VNN2, Pantetheine hydrolase VNN2 in Homo sapiens

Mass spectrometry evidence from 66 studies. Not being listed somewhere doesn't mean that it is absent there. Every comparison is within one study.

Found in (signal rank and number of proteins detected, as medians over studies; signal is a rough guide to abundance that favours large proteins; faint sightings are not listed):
blood neutrophils [#360 of 3500 (10 studies, middle half 170 to 540)]
neutrophils [#340 of 2900 (5 studies, 180 to 480)]
3D intestinal model [#290 of 1100 (1 study)]
3D intestinal model (Homo sapiens with Entamoeba histolytica) [#380 of 1200 (1 study)]
gingival crevicular fluid (Homo sapiens with microbial community) [#720 of 2500 (1 study)]
dental plaque (microbial community with Homo sapiens) [#840 of 2500 (1 study)]
bronchoalveolar lavage fluid [#1100 of 3300 (2 studies, 1000 to 1300)]
white blood cells [#970 of 2100 (2 studies, 220 to 1700)]
surgical drain fluid [#900 of 1700 (1 study)]
monocytes (Homo sapiens with Zika virus) [#1200 of 2800 (1 study)]
pelvis bone marrow [#1800 of 5500 (1 study)]
uterine fluid [#1300 of 2400 (1 study)]
iPSC-derived macrophages [#2200 of 7200 (2 studies, 1300 to 3200)]
monocytes [#1600 of 3400 (2 studies, 940 to 2400)]
low-density neutrophils [#1600 of 3200 (1 study)]
bile duct [#2300 of 4600 (1 study)]
hepatocyte spheroids [#2200 of 3700 (1 study)]
blood [#2200 of 3400 (1 study)]
meibomian gland carcinoma cells [#2400 of 3800 (1 study)]
peripheral blood leukemia cells [#2900 of 5600 (2 studies, 2700 to 3200)]
colon [#3000 of 4800 (1 study)]
vertebra [#3300 of 5700 (1 study)]
dermal fibroblasts [#3300 of 5700 (1 study)]
peripheral blood AML blasts [#3300 of 5500 (1 study)]
AML blasts [#3600 of 5800 (2 studies, 2700 to 4400)]
peripheral blood mononuclear cells [#3700 of 6100 (2 studies, 3100 to 4400)]
lung [#4800 of 9800 (2 studies, 4300 to 5300)]
pelvis [#3600 of 5400 (1 study)]
monocyte-derived macrophages [#3800 of 5800 (1 study)]
head and neck squamous cell carcinoma tumor [#5200 of 9200 (1 study)]
breast [#4700 of 7300 (1 study)]
thoracic aorta [#4600 of 6800 (1 study)]
colorectal tumor [#6000 of 10000 (1 study)]

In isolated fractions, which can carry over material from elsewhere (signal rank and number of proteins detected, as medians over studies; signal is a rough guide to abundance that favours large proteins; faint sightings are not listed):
BJAB cells, cell surface [#150 of 940 (1 study)]
C91/PL cells, virions (Homo sapiens with Human T-lymphotropic virus 1) [#230 of 2100 (1 study)]
monocytes, cell surface [#150 of 500 (1 study)]
saliva, extracellular vesicles [#230 of 900 (2 studies, 200 to 270)]
MIA PaCa-2 cells, culture medium [#760 of 2500 (1 study)]

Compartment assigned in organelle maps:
cytosol (UniProt gives cell membrane) [NCI-H1568 cells]

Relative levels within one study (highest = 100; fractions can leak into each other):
Kupffer cells 100

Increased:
7 days storage vs immediate processing, citrate tube, in large extracellular vesicles isolated from blood plasma of healthy adults: 44-fold (n=3)
colon tumour vs non-tumour mucosa, in extracellular vesicles isolated from the interstitium of human colon tissue: 16-fold (n=10)
gefitinib-resistant HCC827/GR vs parental HCC827, in human HCC827 lung adenocarcinoma cells: quantified only in GR resistant (n=3)
hepatocellular carcinoma tumor vs adjacent non-tumorous liver, in immune cell-depleted cell pellets (tumor, hepatocyte and stromal cells) from liver tissue of patients with hepatocellular carcinoma: 4.7-fold (n=29)
2 days after wounding vs 1 day after wounding, in full-thickness skin biopsies from leg wounds of healthy older adults: 2.6-fold (n=14)
7 days after wounding vs 1 day after wounding, in full-thickness skin biopsies from leg wounds of healthy older adults: 1.7-fold (n=14)
periprosthetic joint infection vs non-infectious arthroplasty failure, in sonicate fluid from arthroplasty components removed at revision surgery from people: 8.5-fold (n=24)
MVA infection (12 h) vs mock-infected (12 h), in PMA-differentiated human THP-1 macrophages: 1.6-fold (n=2)
MVA infection with cytosine arabinoside (12 h) vs mock-infected (12 h), in PMA-differentiated human THP-1 macrophages: 1.6-fold (n=2)

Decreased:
triple-negative breast tumor vs matched adjacent non-tumor tissue, in surgically resected breast tissue from patients with triple-negative breast cancer: 5.2-fold (n=9)
M1 polarization (LPS + IFN-gamma) vs M2 polarization (IL-4 + IL-13), in in vitro polarized macrophages derived from blood monocytes of healthy donors: 3.3-fold (n=3)
primary ciliary dyskinesia vs cystic fibrosis before therapy, in sputum of adults and adolescents: 1.9-fold (n=29)
ELX/TEZ/IVA treatment vs baseline before treatment, in sputum of people with cystic fibrosis: 1.5-fold (n=23)

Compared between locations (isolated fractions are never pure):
low-density vs normal-density neutrophils, both from G-CSF-treated donors, in Homo sapiens: 11-fold lower (n=6)
low-density vs normal-density neutrophils, both after surgery, in Homo sapiens: 8.5-fold lower (n=4)
whole adipose tissue vs stromal vascular fraction, in Homo sapiens: quantified only in Stromal vascular fraction (n=7)